FRMD4A (FERM domain-containing protein 4A) in Homo sapiens

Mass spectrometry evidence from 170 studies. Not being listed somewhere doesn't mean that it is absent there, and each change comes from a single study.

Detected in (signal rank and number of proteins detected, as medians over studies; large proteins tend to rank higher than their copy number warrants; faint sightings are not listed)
- soleus muscle — rank 370 of 5800 (1 study)
- MD55A3 cells — rank 970 of 7700 (1 study)
- chorionic villi — rank 580 of 1500 (1 study)
- SK-MEL-28 cells — rank 2000 of 11000 (1 study)
- TIG-3 cells — rank 1700 of 6700 (1 study)
- hippocampal graft (Homo sapiens with Mus musculus) — rank 2000 of 7600 (1 study)
- iPSC-derived neuronal cells — rank 2000 of 7600 (1 study)
- Mast97 cells — rank 2300 of 8700 (1 study)
- prefrontal cortex — rank 2300 of 8500 (1 study)
- A-498 cells — rank 2200 of 7400 (1 study)
- ARPE-19 cells — rank 2400 of 8300 (1 study)
- fibroblasts (Homo sapiens with Murine respirovirus) — rank 2300 of 7300 (1 study)
- MAST109 cells — rank 2600 of 8700 (1 study)
- iPSC-derived neural cells — rank 2500 of 8300 (1 study)
- fibroblasts — rank 2400 of 7300 (1 study)
- THP-1 macrophages (Homo sapiens with Vaccinia virus) — rank 2400 of 7200 (1 study)
- high-grade glioma — rank 2000 of 4600 (1 study)
- RKO cells — rank 2500 of 7000 (5 studies, 1500 to 3200)
- iPSC-derived astrocytes (Homo sapiens with JC polyomavirus) — rank 2600 of 7600 (1 study)
- BT40 cells — rank 2100 of 4600 (1 study)
- THP-1 macrophages — rank 2300 of 5900 (2 studies, 2000 to 2700)
- induced neurons — rank 2700 of 7800 (2 studies, 2000 to 3500)
- monocyte-derived macrophages — rank 2400 of 5000 (2 studies, 1500 to 3200)
- WM239A cells — rank 2900 of 7200 (1 study)
- A375 cells — rank 2800 of 6800 (7 studies, 850 to 5700)
- melanoma cells — rank 3000 of 7400 (1 study)
- BT-549 cells — rank 3100 of 7500 (1 study)
- pluripotent stem cell-derived neurons — rank 2300 of 4100 (1 study)
- hippocampus — rank 2700 of 5300 (1 study)
- Patu-T cells — rank 1900 of 2800 (1 study)
- DKFZ-BT40 cells — rank 2800 of 5600 (1 study)
- iPSC-derived endothelial cells — rank 3000 of 6700 (1 study)
- foreskin fibroblasts — rank 3200 of 7200 (1 study)
- HFFF2 cells — rank 3100 of 6700 (1 study)
- hCMEC/D3 cells — rank 2800 of 5500 (2 studies, 1400 to 4200)
- iPSC-derived cortical neurons — rank 2800 of 5500 (2 studies, 1400 to 4300)
- HT-1080 cells — rank 3600 of 8500 (2 studies, 3400 to 3700)
- entorhinal cortex — rank 2700 of 4800 (1 study)
- differentiated neural progenitor cells — rank 3000 of 5900 (1 study)
- CA1 region of hippocampus — rank 2900 of 5300 (1 study)
- iPSC-derived microglia — rank 3200 of 6500 (1 study)
- white matter — rank 3300 of 6900 (1 study)
- pancreatic cancer cells — rank 3200 of 6300 (1 study)
- liver sinusoidal endothelial cells — rank 3400 of 6800 (1 study)
- LM2 cells — rank 3500 of 7400 (1 study)
- KCNR cells — rank 3900 of 8700 (1 study)
- DKFZ-BT66 cells — rank 3200 of 5700 (1 study)
- mesenchymal stem cells — rank 3500 of 6900 (2 studies, 2800 to 4200)
- iPSC-derived neurons — rank 3700 of 7500 (4 studies, 2900 to 5000)
- 1321N1 cells — rank 4500 of 11000 (1 study)
- kidney tubular epithelial cells — rank 4200 of 9200 (1 study)
- pleura — rank 3300 of 5500 (1 study)
- HFFF-TERT fibroblasts (Homo sapiens with Human betaherpesvirus 5) — rank 3500 of 6200 (1 study)
- LX-2 cells — rank 3900 of 7300 (2 studies, 3200 to 4500)
- iPSC-derived dopaminergic neurons — rank 4300 of 8800 (1 study)
- cancer-associated fibroblasts — rank 3700 of 6400 (1 study)
- HLE-B3 cells — rank 3200 of 4600 (1 study)
- GSC456 glioblastoma stem cells — rank 3900 of 7000 (1 study)
- perirhinal cortex — rank 3300 of 4900 (1 study)
- EA.hy926 cells — rank 4200 of 7900 (2 studies, 3800 to 4600)
- cerebral cortex — rank 3600 of 5600 (1 study)
- K029A cells — rank 3900 of 6600 (1 study)
- blood outgrowth endothelial cells — rank 4400 of 8300 (1 study)
- A549 cells — rank 4200 of 7600 (2 studies, 4100 to 4300)
- cardiac endothelial cells — rank 4400 of 8400 (1 study)
- Hs 578T cells — rank 3700 of 5800 (1 study)
- IMR-90 cells — rank 4200 of 7500 (1 study)
- iPSC-derived macrophages — rank 4700 of 9100 (1 study)
- NCI-H1568 cells — rank 4100 of 7200 (1 study)
- skin — rank 3600 of 5200 (1 study)
- cerebral organoids — rank 4200 of 7200 (4 studies, 3500 to 4900)
- hTERT RPE-1 cells — rank 4400 of 7800 (2 studies, 2900 to 5900)
- telencephalic organoids — rank 3900 of 5900 (1 study)
- SK-MEL-147 cells — rank 4500 of 8000 (1 study)
- T-ALL cells — rank 4400 of 7500 (1 study)
- SD-1 cells — rank 3800 of 5700 (1 study)
- skin fibroblasts — rank 4400 of 7300 (2 studies, 3600 to 5100)
- SH-SY5Y cells — rank 4800 of 8700 (3 studies, 3700 to 5600)
- 1BR3-hTERT cells — rank 4400 of 7400 (1 study)
- HUVEC — rank 4400 of 7300 (2 studies, 3200 to 5600)
- lung endothelial cells — rank 4800 of 8500 (1 study)
- induced pluripotent stem cells — rank 4400 of 7200 (1 study)
- endothelial colony forming cells — rank 4800 of 8300 (1 study)
- HFFF-TERT fibroblasts (Homo sapiens with human cytomegalovirus) — rank 4000 of 5800 (1 study)
- microglia — rank 4500 of 7200 (1 study)
- hepatic stellate cells — rank 4200 of 6400 (1 study)
- SUM159PT cells — rank 4500 of 7200 (1 study)
- renal proximal tubular epithelial cells — rank 4600 of 7500 (1 study)
- U-87 MG cells — rank 4700 of 7900 (2 studies, 4700 to 4800)
- embryoid bodies — rank 4500 of 7200 (1 study)
- lentoid bodies — rank 5000 of 8700 (1 study)
- kidney endothelial cells — rank 5000 of 8500 (1 study)
- iPSC-derived astrocytes — rank 4500 of 6800 (4 studies, 3300 to 4700)
- HMC3 cells — rank 4900 of 8200 (1 study)
- renal proximal tubular epithelial cells (Homo sapiens with BK polyomavirus) — rank 4700 of 7500 (1 study)
- BJ-5ta cells — rank 4400 of 6400 (1 study)
- SK-MEL-2 cells — rank 5000 of 8000 (1 study)
- aortic endothelial cells — rank 5200 of 8600 (1 study)
- valve interstitial cells — rank 4900 of 7600 (1 study)
- brain endothelial cells — rank 5200 of 8500 (1 study)
- liver endothelial cells — rank 5300 of 8400 (1 study)
- iPSC-derived retinal pigment epithelium — rank 5100 of 7600 (1 study)
- MDA-MB-468 cells — rank 6100 of 11000 (1 study)
- medulloblastoma — rank 5200 of 7700 (2 studies, 4800 to 5500)
- MDA-MB-231 cells — rank 5700 of 9300 (3 studies, 3700 to 6000)
- NB1 cells — rank 5400 of 8300 (2 studies, 4300 to 6500)
- SEM cells — rank 5500 of 8100 (1 study)
- MEL202 R625G-DEG cells — rank 5400 of 7900 (1 study)
- medulloblastoma tumor — rank 5600 of 8300 (1 study)
- D283 Med cells — rank 6300 of 9600 (1 study)
- HEK293 cells — rank 6800 of 11000 (1 study)
- HCT116 cells — rank 7600 of 11000 (1 study)

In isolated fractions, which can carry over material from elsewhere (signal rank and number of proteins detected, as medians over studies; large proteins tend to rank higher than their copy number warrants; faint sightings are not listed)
- MCF-12F cells, mitochondria — rank 510 of 2100 (1 study)
- MDA-MB-231 cells, mitochondria — rank 570 of 2100 (1 study)
- T47D cells, mitochondria — rank 600 of 2100 (1 study)
- angular gyrus, sarkosyl-insoluble fraction — rank 1200 of 7500 (1 study)

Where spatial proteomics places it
- nucleus (UniProt gives cytoplasm and cytoskeleton) — U2OS cells

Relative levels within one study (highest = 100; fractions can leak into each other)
- autonomic ganglia cancer cell lines 100, skin cancer cell lines 80, soft tissue cancer cell lines 71, prostate cancer cell lines 68, down to stomach cancer cell lines 40
- BT-549 cells 100, HCC1187 cells 100, HCC1569 cells 78, SK-BR-3 cells 50, down to MCF7 cells 35
- MDA-MB-157 cells 100, HCC1143 cells 52, CAL-51 cells 44, T47D cells 38, down to SUM149PT cells 25
- HCC1599 cells 100, BT-549 cells 74, SUM185PE cells 64, MDA-MB-468 cells 58, down to HCC1937 cells 38
- foreskin fibroblasts 100, induced pluripotent stem cells 50, embryoid bodies 49
- RKO cells 100, induced pluripotent stem cells 29, HT-29 cells 14
- RPMI-7951 cells 100, A375 cells 87, SK-MEL-3 cells 61, G-361 cells 59, down to SK-MEL-1 cells 41
- CCRF-SB cells 100, RPMI-8402 cells 54, COG-LL-356h cells 54, MOLT-3 cells 53, down to MOLT-13 cells 8
- HUVEC 100, iPSC-derived endothelial cells 95, induced pluripotent stem cells 13
- RKO cells 100, U2OS cells 2, HEK293 cells 1
- fractions of neural stem cells: nucleus 100, whole 22, cytosol 13

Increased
- day 43 vs day 0 of differentiation, in human cerebral organoids derived from stem cells: 1.5-fold (n=4)
- day 70 vs day 0 of differentiation, in human cerebral organoids derived from stem cells: 1.8-fold (n=4)
- day 120 vs day 0 of differentiation, in human cerebral organoids derived from stem cells: 2-fold (n=4)
- cortical organoids (IDMA medium) vs undifferentiated iPSCs, in 10-week cortical organoids differentiated from human induced pluripotent stem cells vs human induced pluripotent stem cells (UCLiOO017-A-1 line): 34-fold (n=3)
- cortical organoids (BrainPhys medium) vs undifferentiated iPSCs, in 10-week cortical organoids differentiated from human induced pluripotent stem cells vs human induced pluripotent stem cells (UCLiOO017-A-1 line): 17-fold (n=3)
- embryoid body differentiation vs undifferentiated stem cells, in embryoid bodies differentiated from human HS980 embryonic stem cells vs human HS980 embryonic stem cells: 1.6-fold (n=3)
- MG132 (from 2 h after infection) vs no MG132, in vaccinia virus infection at 12 h, in human HFFF-TERT fibroblasts: 1.8-fold (n=3)
- Ngn2-induced neurons (18 days) vs hiPSCs, in human hiPSC-derived Ngn2-induced neurons vs human hiPSCs: 17-fold (n=2)
- day 6 vs day 0 of neuronal differentiation, in H9 human embryonic stem cells differentiating into induced neurons by NGN2 induction: 1.5-fold (n=2)
- day 8 vs day 0 of neuronal differentiation, in H9 human embryonic stem cells differentiating into induced neurons by NGN2 induction: 1.7-fold (n=2)
- day 10 vs day 0 of neuronal differentiation, in H9 human embryonic stem cells differentiating into induced neurons by NGN2 induction: 2.2-fold (n=2)
- day 12 vs day 0 of neuronal differentiation, in H9 human embryonic stem cells differentiating into induced neurons by NGN2 induction: 2.4-fold (n=2)
- day 7 of neuronal induction vs undifferentiated iPSCs, in human iPSC-derived cells carrying doxycycline-inducible NGN2, cultured feeder-free: 7.4-fold (n=3)
- day 14 of neuronal induction vs undifferentiated iPSCs, in human iPSC-derived cells carrying doxycycline-inducible NGN2, cultured feeder-free: 11-fold (n=3)
- iPSC 201B7 vs parental dermal fibroblasts, in human induced pluripotent stem cells 201B7 vs human dermal fibroblasts HDF1388 in culture: 2.9-fold (n=3)
- iPSC-derived endothelial cells (day 21) vs undifferentiated iPSCs, in human iPSC-derived endothelial cells vs human induced pluripotent stem cells: 7.4-fold (n=3)
- day 3 of neuronal differentiation vs undifferentiated iPSCs, in human KOLF2.1J iPSCs differentiated into neurons in culture: 1.6-fold (n=5)
- day 7 of neuronal differentiation vs undifferentiated iPSCs, in human KOLF2.1J iPSCs differentiated into neurons in culture: 3.8-fold (n=5)
- day 10 of neuronal differentiation vs undifferentiated iPSCs, in human KOLF2.1J iPSCs differentiated into neurons in culture: 6.3-fold (n=5)
- day 14 of neuronal differentiation vs undifferentiated iPSCs, in human KOLF2.1J iPSCs differentiated into neurons in culture: 6.2-fold (n=5); this study has 2 more such comparisons
- day 5 vs day 3 of doxycycline-induced NGN3 differentiation, in human NGN3-inducible iPSC-derived neurons (NGN3m line) differentiated in culture: 1.6-fold (n=3)
- day 9 of differentiation vs day 0 iPSCs, in human Ff-I01 iPSCs differentiated into hepatocyte-like cells in 2D culture: 1.5-fold (n=3)
- erdafitinib-resistant vs parental, in human JMSU1 bladder cancer cells: 3.9-fold (n=3)
- day 15 of differentiation vs day 0, wild type, in human LUHMES cells differentiated towards neurons in culture: 26-fold (n=3)
- CASP3 shRNA vs scrambled shRNA, 3 days after transduction, in human MDA-MB-231 breast cancer cells: 1.4-fold (n=2)
- day 8 vs day 0 of neuronal induction, 2D culture, in human ReNcell neural stem cells differentiated into neurons: 1.4-fold (n=2)
- day 8 vs day 0 of neuronal induction, 3D culture, in human ReNcell neural stem cells differentiated into neurons: 1.3-fold (n=2)
- day 90 vs day 60, in intact dorsal forebrain-enriched telencephalic organoids grown from human H9 embryonic stem cells: 1.5-fold (n=3)

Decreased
- 6 Gy irradiation (48 h) vs untreated, in PBRM1 knockout cells, in human 1BR3-hTERT immortalized fibroblasts: 1.3-fold (n=2)
- vemurafenib (24 h) vs untreated, in human A375 melanoma cells: 1.7-fold (n=3)
- riboflavin-deficient vs 1 µM riboflavin medium, 144 h, in human A375 melanoma cells: 1.5-fold (n=5)
- BRAF-inhibitor-resistant A375R vs parental A375, both DMSO-treated, in BRAF-inhibitor-resistant human A375R melanoma cells selected with PLX4032 vs human A375 melanoma cells: 1.6-fold (n=4)
- STBD1 siRNA knockdown vs control siRNA, in human clear cell renal cell carcinoma (ccRCC) cell line cells: 1.5-fold (n=3)
- 5 µM FRB44 vs untreated, in patient-derived GNS166 glioma stem cells cultured as adherent neural stem cell cultures: 1.7-fold (n=4)
- 5 µM FRB56 vs untreated, in patient-derived GNS166 glioma stem cells cultured as adherent neural stem cell cultures: 2.5-fold (n=4)
- vaccinia virus 12 h vs 18 h mock, in human HFFF-TERT fibroblasts: 1.4-fold (n=3)
- vaccinia virus 18 h vs 18 h mock, in human HFFF-TERT fibroblasts: 1.5-fold (n=3)
- vaccinia virus vs mock, both with AraC for 6 h, in human HFFF-TERT fibroblasts: 1.3-fold (n=3)
- day 1 vs day 0 of neuronal differentiation, in H9 human embryonic stem cells differentiating into induced neurons by NGN2 induction: 1.6-fold (n=2)
- day 2 vs day 0 of neuronal differentiation, in H9 human embryonic stem cells differentiating into induced neurons by NGN2 induction: 1.3-fold (n=2)
- lesional psoriasis skin vs healthy control skin, in laser-microdissected inner epidermis (excluding stratum corneum) of human skin biopsies: 1.5-fold (n=8)
- day 4 of differentiation vs day 0 iPSCs, in human Ff-I01 iPSCs differentiated into hepatocyte-like cells in 2D culture: 1.8-fold (n=2)
- day 7 of differentiation vs day 0 iPSCs, in human Ff-I01 iPSCs differentiated into hepatocyte-like cells in 2D culture: 1.7-fold (n=3)
- day 13 of differentiation vs day 0 iPSCs, in human Ff-I01 iPSCs differentiated into hepatocyte-like cells in 2D culture: 2.4-fold (n=3)
- day 17 of differentiation vs day 0 iPSCs, in human Ff-I01 iPSCs differentiated into hepatocyte-like cells in 2D culture: 3.3-fold (n=2)
- day 21 of differentiation vs day 0 iPSCs, in human Ff-I01 iPSCs differentiated into hepatocyte-like cells in 2D culture: 3.7-fold (n=3)
- differentiation day 1 (24 h) vs proliferating myoblasts (day -1), in immortalized human KM155C25 skeletal muscle satellite cells: 1.3-fold (n=3)
- differentiation day 2 (48 h) vs proliferating myoblasts (day -1), in immortalized human KM155C25 skeletal muscle satellite cells: 1.6-fold (n=3)
- differentiation day 3 (72 h) vs proliferating myoblasts (day -1), in immortalized human KM155C25 skeletal muscle satellite cells: 1.8-fold (n=3)
- differentiation day 4 (96 h) vs proliferating myoblasts (day -1), in immortalized human KM155C25 skeletal muscle satellite cells: 1.8-fold (n=3)
- tamoxifen-resistant (TAMR) vs parental, both serum-starved and unstimulated, in human MCF7 breast cancer cells: 2.2-fold (n=3)
- long-term estrogen-deprived (LTED) cells in their own estrogen-free medium vs parental cells in normal medium, in human MCF7 breast cancer cells: quantified only in parental (n=3)
- ALKAL2 with lorlatinib vs ALKAL2 alone, 24 h, in human NB1 neuroblastoma cells: 1.7-fold (n=2)
- RMC-7977 (24 h) vs DMSO, in human PANC-1 pancreatic cancer cells: 1.9-fold (n=3)
- RMC-7977 (168 h) vs DMSO, in human PANC-1 pancreatic cancer cells: 2.9-fold (n=3)
- 5 uM brequinar (24 h) vs DMSO, in human PaTu-8988T pancreatic cancer cells: 1.6-fold (n=3)
- compound T (48 h) vs DMSO, in human PC3 cells: 1.7-fold (n=3)
- 12 h after enzymatic dissociation vs undissociated monolayer, in human induced pluripotent stem cell-derived retinal pigment epithelium monolayers: 1.3-fold (n=3)
- palbociclib 6 days vs 2 days, in human RPE1 cells arrested in G1 with palbociclib: 1.8-fold (n=3)
- palbociclib alone (enlarged) vs palbociclib plus Torin1 for 6 days, in human RPE1 cells arrested in G1 with palbociclib: 1.6-fold (n=3)
- enlarged cells vs contact-inhibited cells, both in palbociclib for 6 days, in human RPE1 cells arrested in G1 with palbociclib: 1.8-fold (n=3)
- CTCF degradation by IAA (48 h) vs untreated, in human SEM B-cell acute lymphoblastic leukemia cells carrying an auxin-inducible degron on CTCF: 1.4-fold (n=3)
- differentiation for 10 days vs undifferentiated, wild type, in human SH-SY5Y neuroblastoma cells: 3.1-fold (n=3)
- MVA infection (12 h) vs mock-infected (12 h), in PMA-differentiated human THP-1 macrophages: 1.4-fold (n=2)
- MVA infection with cytosine arabinoside (12 h) vs mock-infected (12 h), in PMA-differentiated human THP-1 macrophages: 1.3-fold (n=2)
- heat-inactivated MVA (12 h) vs mock-infected (12 h), in PMA-differentiated human THP-1 macrophages: 1.3-fold (n=2)

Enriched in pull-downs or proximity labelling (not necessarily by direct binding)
- BirA-alpha-catenin pull-down vs BirA empty vector, in streptavidin pull-downs from human HLF hepatocellular carcinoma cells expressing doxycycline-induced BirA-tagged proteins: quantified only in BirA-CTNNA1 (n=3)
- GFP-WDFY2 pull-down vs GFP alone, in GFP-Trap pull-downs from human hTERT-RPE1 cells stably expressing GFP-WDFY2 vs GFP-Trap pull-downs from human hTERT-RPE1 cells stably expressing GFP: quantified only in GFP-WDFY2 (n=3)
- GFP-PRICKLE1 pull-down vs GFP alone, in anti-GFP pull-downs from human MDA-MB-231 breast cancer cells stably expressing GFP or GFP-PRICKLE1: quantified only in GFP-PRICKLE1 (n=2)
- TwinStrep-CCT1 pull-down vs mock translation, in StrepTactin pull-downs from in vitro translation reactions in rabbit reticulocyte lysate: quantified only in CCT1 bait (n=3)
- TwinStrep-CCT3 pull-down vs mock translation, in StrepTactin pull-downs from in vitro translation reactions in rabbit reticulocyte lysate: quantified only in CCT3 bait (n=3)
- TwinStrep-CCT3 vs 3xFLAG-CCT3, StrepTactin pull-downs, in StrepTactin pull-downs from in vitro translation reactions in rabbit reticulocyte lysate: quantified only in CCT3 bait (n=3)
- Flag-Tet2CD pull-down vs empty vector pull-down, in anti-FLAG pull-downs from human SW480 colon cancer cells: quantified only in SW480 Tet2CD (n=3, technical repeats)

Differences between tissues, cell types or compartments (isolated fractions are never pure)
- fibroblasts vs iPSCs, in Homo sapiens: 2-fold higher (n=3)
- HUVECs vs iPSCs, in Homo sapiens: 7.4-fold higher (n=3)
- nucleus vs whole cell input, in human neural stem cells: 4-fold higher (n=4)
- nucleus vs cytosol, in human neural stem cells: 7.2-fold higher (n=4)
- RKO cells vs iPSCs, in Homo sapiens: 3.5-fold higher (n=3)
- whole adipose tissue vs stromal vascular fraction, in Homo sapiens: 1.9-fold higher (n=7)

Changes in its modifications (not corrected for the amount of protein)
- S333 phosphorylation (Q9P2Q2): 10% serum (10 min) vs untreated, in human cardiac myocytes (HCM) in culture: 1.5-fold lower (n=4)
- S335 phosphorylation (Q9P2Q2): 10% serum (10 min) vs untreated, in human BT-474 cells: 3.3-fold lower (n=4)
- S374 phosphorylation (Q9P2Q2): 10% serum (10 min) vs untreated, in human cardiac myocytes (HCM) in culture: 1.9-fold higher (n=4)
- S578 phosphorylation (Q9P2Q2): 10% serum (10 min) vs untreated, in human cardiac myocytes (HCM) in culture: 20-fold higher (n=4)
- S604 phosphorylation (Q9P2Q2): long-term estrogen-deprived (LTED) vs parental, both serum-starved and unstimulated, in human MCF7 breast cancer cells: 15-fold lower (n=3)
- S640 phosphorylation (Q9P2Q2): 10% serum (10 min) vs untreated, in human cardiac myocytes (HCM) in culture: 2.2-fold higher (n=4)
- S653 phosphorylation (Q9P2Q2): 10% serum (10 min) vs untreated, in human cardiac myocytes (HCM) in culture: 4-fold lower (n=4)
- S657 phosphorylation (Q9P2Q2): 10% serum (10 min) vs untreated, in human cardiac myocytes (HCM) in culture: 4-fold lower (n=4)
- S670 phosphorylation (Q9P2Q2): 10% serum (10 min) vs untreated, in human HaCaT cells: 10-fold lower (n=4)
- S690 phosphorylation (Q9P2Q2): 10% serum (10 min) vs untreated, in human cardiac myocytes (HCM) in culture: 2.2-fold higher (n=4)
- S690 phosphorylation (Q9P2Q2): DYRK1B-SFB overexpression (doxycycline, 36 h) vs DYRK1B control line, in human RPE1 epithelial cells: 1.6-fold higher (n=2)
- S690 phosphorylation (Q9P2Q2): DYRK1A(WT)-SFB overexpression vs parental, in human RPE-1 retinal pigment epithelial cells: 1.4-fold lower (n=4)
- S694 phosphorylation (Q9P2Q2): RICTOR shRNA vs scrambled shRNA, both not irradiated, in human ACHN kidney cancer cells with RICTOR shRNA vs human ACHN kidney cancer cells with scrambled shRNA: 2.5-fold lower (n=4)
- S694 phosphorylation (Q9P2Q2): RICTOR shRNA vs scrambled shRNA, both after ionizing irradiation, in human ACHN kidney cancer cells with RICTOR shRNA vs human ACHN kidney cancer cells with scrambled shRNA: 2.8-fold lower (n=4)
- S694 phosphorylation (Q9P2Q2): 10% serum (10 min) vs untreated, in human BT-474 cells: 1.7-fold higher (n=4)
- S694 phosphorylation (Q9P2Q2): orthochromatic stage vs polychromatophilic stage, in FACS-sorted erythroid cells from in vitro differentiation of human CD34+ hematopoietic stem and progenitor cells: 3.5-fold higher (n=4)
- S694 phosphorylation (Q9P2Q2): monkeypox virus infection (12 h) vs mock, in human foreskin fibroblast HFF-1 cells: 3.1-fold higher (n=5)
- S694 phosphorylation (Q9P2Q2): activation for 18 h vs unstimulated, in human Jurkat T cells: 2-fold lower (n=3)
- S694 phosphorylation (Q9P2Q2): long-term estrogen-deprived (LTED) vs parental, both serum-starved and unstimulated, in human MCF7 breast cancer cells: 4.6-fold lower (n=3)
- S694 phosphorylation (Q9P2Q2): differentiated adipocytes (solvent) vs preadipocytes, in differentiated human SGBS adipocytes at day 12 vs human SGBS preadipocytes: 3.3-fold lower (n=4)
- S694 phosphorylation (Q9P2Q2): 10 µM L41 (72 h) vs untreated, in human U251 glioblastoma cells: 2.3-fold lower (n=4)
- S694 phosphorylation (Q9P2Q2): DYRK1A knockdown (doxycycline 72 h) vs same cells without doxycycline, in human U251 glioblastoma cells carrying doxycycline-inducible shRNA: 2.3-fold lower (n=4)
- S694 phosphorylation (Q9P2Q2): DYRK1A shRNA vs scramble control, both with doxycycline for 72 h, in human U251 glioblastoma cells carrying doxycycline-inducible shRNA: 2.6-fold lower (n=4)
- S711 phosphorylation (Q9P2Q2): vvDD-IL2 vaccinia virus infection vs mock, in human PANC-1 pancreatic carcinoma cells: 2-fold lower (n=4)
- S711 phosphorylation (Q9P2Q2): USP7 inhibitor (4 h) vs untreated, in human retinal pigment epithelial cells: 1.4-fold lower (n=2)
- S711 phosphorylation (Q9P2Q2): okadaic acid vs untreated, in human retinal pigment epithelial cells: 3.3-fold lower (n=3)
- S714 phosphorylation (Q9P2Q2): USP7 inhibitor (2 h) vs untreated, in human retinal pigment epithelial cells: 1.6-fold higher (n=3)
- S714 phosphorylation (Q9P2Q2): USP7 inhibitor (4 h) vs untreated, in human retinal pigment epithelial cells: 2.3-fold higher (n=2)
- S727 phosphorylation (Q9P2Q2): 10% serum (10 min) vs untreated, in human cardiac myocytes (HCM) in culture: 1.7-fold higher (n=4)
- S795 phosphorylation (Q9P2Q2): okadaic acid vs untreated, in human retinal pigment epithelial cells: 1.6-fold higher (n=3)
- S795 phosphorylation (Q9P2Q2): differentiated adipocytes (solvent) vs preadipocytes, in differentiated human SGBS adipocytes at day 12 vs human SGBS preadipocytes: quantified only in preadipocytes (n=4)
- S800 phosphorylation (Q9P2Q2): 10% serum (10 min) vs untreated, in human DLD-1 cells: 1.5-fold lower (n=4)
- S800 phosphorylation (Q9P2Q2): orthochromatic stage vs polychromatophilic stage, in FACS-sorted erythroid cells from in vitro differentiation of human CD34+ hematopoietic stem and progenitor cells: 2.6-fold higher (n=4)
- S800 phosphorylation (Q9P2Q2): DYRK1A(WT)-SFB overexpression vs parental, in human RPE-1 retinal pigment epithelial cells: 1.4-fold lower (n=4)
- S800 phosphorylation (Q9P2Q2): differentiated adipocytes (solvent) vs preadipocytes, in differentiated human SGBS adipocytes at day 12 vs human SGBS preadipocytes: quantified only in preadipocytes (n=4)
- S800 phosphorylation (Q9P2Q2): SCF (8 min) vs untreated, in human skin-derived mast cells cultured from skin: 1.7-fold lower (n=3)
- S800 phosphorylation (Q9P2Q2): SCF (8 min) vs untreated, in human skin-derived mast cells cultured from foreskin tissue: 1.7-fold lower (n=3)
- S800 phosphorylation (Q9P2Q2): 8 days vs 0 min of differentiation, in human pluripotent stem cells differentiating into cerebral organoids: 1.4-fold higher (n=4)
- S852 phosphorylation (Q9P2Q2): 10% serum (10 min) vs untreated, in human cardiac myocytes (HCM) in culture: 4.4-fold higher (n=4)
- S872 phosphorylation (Q9P2Q2): 10% serum (10 min) vs untreated, in human cardiac myocytes (HCM) in culture: 1.9-fold higher (n=4)
- S901 phosphorylation (Q9P2Q2): 10% serum (10 min) vs untreated, in human cardiac myocytes (HCM) in culture: 2.3-fold higher (n=4)
- S901 phosphorylation (Q9P2Q2): DYRK1B-SFB overexpression (doxycycline, 36 h) vs DYRK1B control line, in human RPE1 epithelial cells: 1.9-fold lower (n=2)
- T897 phosphorylation (Q9P2Q2): 10% serum (10 min) vs untreated, in human BT-474 cells: 3.5-fold lower (n=4)
- T897 phosphorylation (Q9P2Q2): 10% serum (10 min) vs untreated, in human HaCaT cells: 4.4-fold lower (n=4)
- T897 phosphorylation (Q9P2Q2): USP7 inhibitor (2 h) vs untreated, in human retinal pigment epithelial cells: 1.8-fold higher (n=3)
- T897 phosphorylation (Q9P2Q2): USP7 inhibitor (4 h) vs untreated, in human retinal pigment epithelial cells: 2.8-fold higher (n=2)
- T897 phosphorylation (Q9P2Q2): okadaic acid vs untreated, in human retinal pigment epithelial cells: 3-fold higher (n=3)
- T897 phosphorylation (Q9P2Q2): DYRK1B-SFB overexpression (doxycycline, 36 h) vs DYRK1B control line, in human RPE1 epithelial cells: 3.4-fold higher (n=2)
- T906 and/or S908 phosphorylation (Q9P2Q2): monkeypox virus infection (12 h) vs mock, in human foreskin fibroblast HFF-1 cells: 2.1-fold higher (n=5)
- Y620 phosphotyrosine (Q9P2Q2): pirtobrutinib vs DMSO in wild-type BTK cells, in human TMD8 lymphoma cells expressing BTK: 1.8-fold higher (n=2)
- Y620 phosphotyrosine (Q9P2Q2): pirtobrutinib vs DMSO in BTK L528W cells, in human TMD8 lymphoma cells expressing BTK: 1.8-fold higher (n=3)